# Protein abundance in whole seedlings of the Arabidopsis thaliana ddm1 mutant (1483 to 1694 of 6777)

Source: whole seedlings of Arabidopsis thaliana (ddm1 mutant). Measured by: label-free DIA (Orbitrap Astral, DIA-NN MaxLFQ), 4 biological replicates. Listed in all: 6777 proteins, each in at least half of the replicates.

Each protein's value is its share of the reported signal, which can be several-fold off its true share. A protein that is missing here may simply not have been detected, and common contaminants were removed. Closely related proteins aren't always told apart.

| symbol | description | abundance (ppm) | found in |
| --- | --- | --- | --- |
| SKL1 | Probable inactive shikimate kinase like 1, chloroplastic | 70 | 4/4 |
| RPL30A | Large ribosomal subunit protein eL30z | 70 | 4/4 |
| APP1 | Aminopeptidase P1 | 70 | 4/4 |
| PAM68 | Protein PAM68, chloroplastic | 70 | 4/4 |
| AILP1 | Aluminum induced protein with YGL and LRDR motifs | 70 | 4/4 |
| ALY4 | THO complex subunit 4D | 70 | 4/4 |
| At2g40290 | Eukaryotic translation initiation factor 2 subunit alpha homolog | 70 | 4/4 |
| PHOS32 | Universal stress protein PHOS32 | 69 | 4/4 |
| CHLH | Magnesium-chelatase subunit ChlH, chloroplastic | 69 | 4/4 |
| MLP329 | MLP-like protein 329 | 69 | 4/4 |
| At1g10590 | Nucleic acid-binding, OB-fold-like protein | 69 | 4/4 |
| CWINV1 | Beta-fructofuranosidase, insoluble isoenzyme CWINV1 | 69 | 4/4 |
| At3g12800 | Peroxisomal 2,4-dienoyl-CoA reductase [(3E)-enoyl-CoA-producing] | 69 | 4/4 |
| DOX1 | Alpha-dioxygenase 1 | 69 | 4/4 |
| CGS1 | Cystathionine gamma-synthase 1, chloroplastic | 69 | 4/4 |
| KDSA1 | 2-dehydro-3-deoxyphosphooctonate aldolase 1 | 69 | 4/4 |
| At1g27090 | Glycine-rich protein | 69 | 4/4 |
| PP2AB2 | Serine/threonine protein phosphatase 2A 55 kDa regulatory subunit B beta isoform | 69 | 4/4 |
| DSK2A | Ubiquitin domain-containing protein DSK2a | 69 | 4/4 |
| BOLA4 | Protein BOLA4, chloroplastic/mitochondrial | 69 | 4/4 |
| At4g13500 | At4g13500 | 69 | 4/4 |
| LSMT-L | [Fructose-bisphosphate aldolase]-lysine N-methyltransferase, chloroplastic | 68 | 4/4 |
| At5g20060 | Alpha/beta-Hydrolases superfamily protein | 68 | 4/4 |
| HP30-1 | Chloroplastic import inner membrane translocase subunit HP30-1 | 68 | 4/4 |
| At4g12510 | At4g12520 | 68 | 2/4 |
| ALDH5F1 | Succinate-semialdehyde dehydrogenase, mitochondrial | 68 | 4/4 |
| DER1 | Derlin-1 | 68 | 4/4 |
| At5g19680 | Protein phosphatase 1 regulatory inhibitor subunit PPP1R7 homolog | 68 | 4/4 |
| At4g24330 | At4g24330 | 68 | 4/4 |
| FAX3 | Protein FATTY ACID EXPORT 3, chloroplastic | 68 | 4/4 |
| SCPL25 | Serine carboxypeptidase-like 25 | 68 | 4/4 |
| IDH6 | Isocitrate dehydrogenase [NAD] catalytic subunit 6, mitochondrial | 68 | 4/4 |
| TIF3K1 | Eukaryotic translation initiation factor 3 subunit K | 68 | 4/4 |
| TPR4 | Tetratricopeptide repeat (TPR)-like superfamily protein | 68 | 4/4 |
| At5g26710 | Glutamate--tRNA ligase, cytoplasmic | 68 | 4/4 |
| At4g14360 | Probable methyltransferase PMT3 | 68 | 4/4 |
| TIC100 | Protein TIC 100 | 68 | 4/4 |
| At4g38225 | Glycerol kinase | 67 | 4/4 |
| PDX2 | Probable pyridoxal 5'-phosphate synthase subunit PDX2 | 67 | 4/4 |
| At4g36750 | Probable NAD(P)H dehydrogenase (quinone) FQR1-like 2 | 67 | 4/4 |
| F21F14.40 | AT3g61870/F21F14_40 | 67 | 4/4 |
| SUMO1 | Small ubiquitin-related modifier 1 | 67 | 4/4 |
| At2g21390 | Coatomer subunit alpha-2 | 67 | 4/4 |
| EIF2 | protein-synthesizing GTPase | 67 | 4/4 |
| ACLA-3 | ATP-citrate synthase alpha chain protein 3 | 67 | 4/4 |
| ACR12 | ACT domain-containing protein ACR12 | 67 | 4/4 |
| At3g04600 | Tryptophan--tRNA ligase, cytoplasmic | 67 | 4/4 |
| At4g18905 | Transducin/WD40 repeat-like superfamily protein | 67 | 4/4 |
| ABCB19 | ABC transporter B family member 19 | 67 | 4/4 |
| CLB | Calcium-dependent lipid-binding protein | 67 | 4/4 |
| BCE2 | Lipoamide acyltransferase component of branched-chain alpha-keto acid dehydrogenase complex, mitochondrial | 67 | 4/4 |
| PBD2 | Proteasome subunit beta type-2-B | 66 | 4/4 |
| RS41 | Serine/arginine-rich splicing factor RS41 | 66 | 4/4 |
| BSL1 | Serine/threonine-protein phosphatase BSL1 | 66 | 4/4 |
| At3g07010 | Probable pectate lyase 8 | 66 | 4/4 |
| RABA2A | Ras-related protein RABA2a | 66 | 4/4 |
| NLP3 | Omega-amidase, chloroplastic | 66 | 4/4 |
| SAMC1 | S-adenosylmethionine carrier 1, chloroplastic/mitochondrial | 66 | 4/4 |
| accD | Acetyl-coenzyme A carboxylase carboxyl transferase subunit beta, chloroplastic | 66 | 4/4 |
| UGT80A2 | Sterol 3-beta-glucosyltransferase UGT80A2 | 66 | 4/4 |
| TIP3-2/TIP3-1 | Probable aquaporin TIP3-2 | 66 | 4/4 |
| GSTF7 | Glutathione S-transferase F7 | 66 | 4/4 |
| At2g44050 | 6,7-dimethyl-8-ribityllumazine synthase, chloroplastic | 66 | 4/4 |
| MTACP2 | Acyl carrier protein 2, mitochondrial | 66 | 4/4 |
| GGH2 | Gamma-glutamyl hydrolase 2 | 66 | 4/4 |
| TSBTYPE2 | tryptophan synthase | 66 | 4/4 |
| MLP328 | MLP-like protein 328 | 66 | 4/4 |
| PMD1 | Peroxisomal and mitochondrial division factor 1 | 66 | 4/4 |
| PUX10 | Plant UBX domain-containing protein 10 | 65 | 4/4 |
| At4g39680 | SAP domain-containing protein | 65 | 4/4 |
| NIA2 | Nitrate reductase [NADH] 2 | 65 | 4/4 |
| At1g66250 | Glucan endo-1,3-beta-glucosidase 2 | 65 | 4/4 |
| AUXILIN-LIKE3 | At1g21660 | 65 | 4/4 |
| At5g18400 | Anamorsin homolog | 65 | 4/4 |
| PDIL5-2 | Protein disulfide-isomerase 5-2 | 65 | 4/4 |
| PUR5 | Phosphoribosylformylglycinamidine cyclo-ligase, chloroplastic | 65 | 4/4 |
| HSP70-17 | Heat shock 70 kDa protein 17 | 65 | 4/4 |
| DRT111 | DNA-damage-repair/toleration protein 111 | 65 | 4/4 |
| At4g31360 | Selenium binding protein | 65 | 3/4 |
| At5g66720 | Probable protein phosphatase 2C 80 | 65 | 4/4 |
| At5g16590 | Probable inactive receptor kinase At5g16590 | 65 | 4/4 |
| APA3 | Aspartic proteinase A3 | 65 | 4/4 |
| HCF164 | Thioredoxin-like protein HCF164, chloroplastic | 65 | 4/4 |
| IF3-2 | Translation initiation factor IF3-2, chloroplastic | 65 | 4/4 |
| CYN | Cyanate hydratase | 65 | 4/4 |
| OVA3 | Glutamate--tRNA ligase, chloroplastic/mitochondrial | 65 | 4/4 |
| AT1TE98440__longsense__AT1TE98440.1:3445 |  | 65 | 4/4 |
| ENODL19 | Early nodulin-like protein 19 | 64 | 4/4 |
| RER4 | Protein RETICULATA-RELATED 4, chloroplastic | 64 | 4/4 |
| At1g27530 | Ubiquitin-fold modifier-conjugating enzyme 1 | 64 | 4/4 |
| HISN4 | Imidazole glycerol phosphate synthase hisHF, chloroplastic | 64 | 4/4 |
| At1g09620 | Leucine--tRNA ligase, cytoplasmic | 64 | 4/4 |
| RHD3 | Protein ROOT HAIR DEFECTIVE 3 | 64 | 4/4 |
| SPS4 | Sucrose-phosphate synthase 4 | 64 | 4/4 |
| GLUTRBP | Glutamyl-tRNA reductase-binding protein, chloroplastic | 64 | 4/4 |
| At5g19370 | Rhodanese-like/PpiC domain-containing protein 12, chloroplastic | 64 | 4/4 |
| ALDH10A9 | Aminoaldehyde dehydrogenase ALDH10A9, peroxisomal | 64 | 4/4 |
| EIF4B3 | Eukaryotic translation initiation factor 4B3 | 64 | 4/4 |
| CYC1-1 | Cytochrome c1 1, heme protein, mitochondrial | 64 | 4/4 |
| CCP1 | AT2G34560 protein | 64 | 4/4 |
| GLB1 | Nitrogen regulatory protein P-II homolog | 64 | 4/4 |
| ALB3 | Inner membrane protein ALBINO3, chloroplastic | 64 | 4/4 |
| TIM44-2 | Mitochondrial import inner membrane translocase subunit TIM44-2 | 64 | 4/4 |
| PNSL2 | Photosynthetic NDH subunit of lumenal location 2, chloroplastic | 63 | 3/4 |
| DJ1D | Protein DJ-1 homolog D | 63 | 4/4 |
| At5g13980 | Probable alpha-mannosidase At5g13980 | 63 | 4/4 |
| LTA3 | Dihydrolipoyllysine-residue acetyltransferase component 1 of pyruvate dehydrogenase complex, mitochondrial | 63 | 4/4 |
| RABC1 | Ras-related protein RABC1 | 63 | 4/4 |
| SEC13A | Protein transport protein SEC13 homolog A | 63 | 4/4 |
| KTI5 | Kunitz trypsin inhibitor 5 | 63 | 4/4 |
| MNC6.16 | At5g53620 | 63 | 4/4 |
| VLN3 | Villin-3 | 63 | 4/4 |
| TSN1 | Ribonuclease TUDOR 1 | 63 | 4/4 |
| AHL14 | AT-hook motif nuclear-localized protein 14 | 63 | 4/4 |
| PATL4 | Patellin-4 | 63 | 4/4 |
| GH3.15 | Indole-3-acetic acid-amido synthetase GH3.15 | 63 | 4/4 |
| At2g27730 | Uncharacterized protein At2g27730, mitochondrial | 63 | 4/4 |
| PME1 | Pectinesterase 1 | 63 | 4/4 |
| GPX2 | Probable glutathione peroxidase 2 | 63 | 4/4 |
| NUP35 | Nuclear pore complex protein NUP35 | 63 | 4/4 |
| IPS2 | Inositol-3-phosphate synthase isozyme 2 | 62 | 4/4 |
| ILA | Protein ILITYHIA | 62 | 4/4 |
| PPD5 | PsbP domain-containing protein 5, chloroplastic | 62 | 4/4 |
| BON2 | Protein BONZAI 2 | 62 | 4/4 |
| OSCA3.1 | Hyperosmolality-gated Ca2+ permeable channel 3.1 | 62 | 4/4 |
| At3g62530 | ARM repeat superfamily protein | 62 | 4/4 |
| At3g62120 | Proline--tRNA ligase, cytoplasmic | 62 | 4/4 |
| F26K9_160 | AT3g62730/F26K9_160 | 62 | 4/4 |
| FDC1 | Ferredoxin C 1, chloroplastic | 62 | 4/4 |
| HSP90-3 | Heat shock protein 90-3 | 62 | 4/4 |
| HMGS | Hydroxymethylglutaryl-CoA synthase | 62 | 4/4 |
| PATL3 | Patellin-3 | 62 | 4/4 |
| ARID3 | AT-rich interactive domain-containing protein 3 | 62 | 4/4 |
| At5g05010 | Coatomer subunit delta | 62 | 4/4 |
| FAH | Fumarylacetoacetase | 62 | 4/4 |
| ECR | Very-long-chain enoyl-CoA reductase | 62 | 4/4 |
| GWD3 | Phosphoglucan, water dikinase, chloroplastic | 62 | 4/4 |
| HEXO3 | Beta-hexosaminidase 3 | 62 | 4/4 |
| RPT4A | 26S proteasome regulatory subunit 10B homolog A | 62 | 4/4 |
| CYP19-4 | Peptidyl-prolyl cis-trans isomerase CYP19-4 | 61 | 4/4 |
| BDX | Protein BIIDXI | 61 | 4/4 |
| At2g18110 | Elongation factor 1-delta 2 | 61 | 4/4 |
| At1g50920 | Nucleolar GTP-binding protein 1 | 61 | 4/4 |
| HISN6A/HISN6B | Histidinol-phosphate aminotransferase 1, chloroplastic | 61 | 4/4 |
| At1g07750 | At1g07750/F24B9_13 | 61 | 4/4 |
| TGG5 | Myrosinase 5 | 61 | 4/4 |
| EXPA1 | Expansin-A1 | 61 | 4/4 |
| CXE12 | Probable carboxylesterase 12 | 61 | 4/4 |
| At5g61510 | Probable quinone oxidoreductase | 61 | 4/4 |
| At5g06060 | Tropinone reductase homolog At5g06060 | 61 | 4/4 |
| At1g33811 | GDSL esterase/lipase At1g33811 | 61 | 4/4 |
| ZDS1 | Zeta-carotene desaturase, chloroplastic/chromoplastic | 61 | 4/4 |
| BCAT5 | Branched-chain-amino-acid aminotransferase 5, chloroplastic | 61 | 4/4 |
| GRXC2 | Glutaredoxin-C2 | 61 | 4/4 |
| BGAL8 | Beta-galactosidase 8 | 61 | 4/4 |
| RPL7D | Large ribosomal subunit protein uL30w | 61 | 4/4 |
| SHM2 | Serine hydroxymethyltransferase 2, mitochondrial | 61 | 4/4 |
| RH52 | DEAD-box ATP-dependent RNA helicase 52 | 60 | 4/4 |
| BZIP29 | bZIP transcription factor 29 | 60 | 4/4 |
| TIF3D1 | Eukaryotic translation initiation factor 3 subunit D | 60 | 4/4 |
| CLPR4 | ATP-dependent Clp protease proteolytic subunit-related protein 4, chloroplastic | 60 | 4/4 |
| APR2 | 5'-adenylylsulfate reductase 2, chloroplastic | 60 | 4/4 |
| HOP1 | Hsp70-Hsp90 organizing protein 1 | 60 | 4/4 |
| At4g26910 | Dihydrolipoyllysine-residue succinyltransferase component of 2-oxoglutarate dehydrogenase complex 2, mitochondrial | 60 | 4/4 |
| RD2 | Adenine nucleotide alpha hydrolases-like superfamily protein | 60 | 4/4 |
| RPL28C | Large ribosomal subunit protein eL28y | 60 | 4/4 |
| GDPDL1 | Glycerophosphodiester phosphodiesterase GDPDL1 | 60 | 4/4 |
| At3g28460 | Methyltransferase | 60 | 4/4 |
| WEB1 | Protein WEAK CHLOROPLAST MOVEMENT UNDER BLUE LIGHT 1 | 60 | 4/4 |
| TIC55 | Protein TIC 55, chloroplastic | 60 | 4/4 |
| At1g63290 | Ribulose-phosphate 3-epimerase | 60 | 4/4 |
| At4g30010 | AT4g30010/F6G3_40 | 60 | 4/4 |
| NOT10 | AT5g35440/MOK9_2 | 60 | 4/4 |
| VTC4 | Inositol-phosphate phosphatase | 60 | 4/4 |
| At3g22520 | Spindle assembly abnormal protein | 60 | 4/4 |
| ACX3 | Acyl-coenzyme A oxidase 3, peroxisomal | 59 | 4/4 |
| ATAB2 | Protein TAB2 homolog, chloroplastic | 59 | 4/4 |
| TL20.3 | Thylakoid lumenal protein TL20.3, chloroplastic | 59 | 4/4 |
| At3g48460 | GDSL esterase/lipase At3g48460 | 59 | 2/4 |
| APXT | L-ascorbate peroxidase T, chloroplastic | 59 | 4/4 |
| CSP1 | Cold shock protein 1 | 59 | 4/4 |
| RBP47C' | Polyadenylate-binding protein RBP47C' | 59 | 4/4 |
| ACT1/ACT3 | Actin-1 | 59 | 4/4 |
| ARC6 | Protein ACCUMULATION AND REPLICATION OF CHLOROPLASTS 6, chloroplastic | 59 | 4/4 |
| RCCR | Red chlorophyll catabolite reductase, chloroplastic | 59 | 4/4 |
| BFRUCT4 | Acid beta-fructofuranosidase 4, vacuolar | 59 | 4/4 |
| RANBP1B | Ran-binding protein 1 homolog b | 59 | 4/4 |
| VPS60-1 | Vacuolar protein sorting-associated protein 60.1 | 59 | 4/4 |
| DIT2-1 | Dicarboxylate transporter 2.1, chloroplastic | 59 | 4/4 |
| SYNO | Asparagine--tRNA ligase, chloroplastic/mitochondrial | 59 | 4/4 |
| HSP70-2 | Heat shock 70 kDa protein 2 | 59 | 4/4 |
| RPT2 | Root phototropism protein 2 | 59 | 4/4 |
| At2g34460 | Uncharacterized protein At2g34460, chloroplastic | 59 | 4/4 |
| RD21C | Probable cysteine protease RD21C | 58 | 4/4 |
| PTAC6 | PLASTID TRANSCRIPTIONALLY ACTIVE protein 6, chloroplastic | 58 | 4/4 |
| At4g31490 | Coatomer subunit beta-2 | 58 | 4/4 |
| CRB | 12S seed storage protein CRB | 58 | 4/4 |
| CPN10-1 | 10 kDa chaperonin 1, chloroplastic | 58 | 4/4 |
| PGIP1 | Polygalacturonase inhibitor 1 | 58 | 4/4 |
| ASA1 | Anthranilate synthase alpha subunit 1, chloroplastic | 58 | 4/4 |
| At3g54440 | beta-galactosidase | 58 | 4/4 |
| At4g10320 | Isoleucine--tRNA ligase, cytoplasmic | 58 | 4/4 |
| At3g25545 | AT3g25550/MWL2_17 | 58 | 4/4 |
| PP4R2L | Serine/threonine-protein phosphatase 4 regulatory subunit-like protein | 58 | 4/4 |
| At4g09670 | Uncharacterized oxidoreductase At4g09670 | 58 | 4/4 |
| EXPA3 | Expansin-A3 | 57 | 4/4 |
| PER30 | Peroxidase 30 | 57 | 4/4 |
| GGPPS1 | Heterodimeric geranylgeranyl pyrophosphate synthase large subunit 1, chloroplastic | 57 | 4/4 |
| HSK | Homoserine kinase | 57 | 4/4 |
| At1g18980 | Germin-like protein subfamily T member 2 | 57 | 4/4 |
| CAT1 | Catalase-1 | 57 | 4/4 |
| GC1 | Epimerase family protein SDR39U1 homolog, chloroplastic | 57 | 4/4 |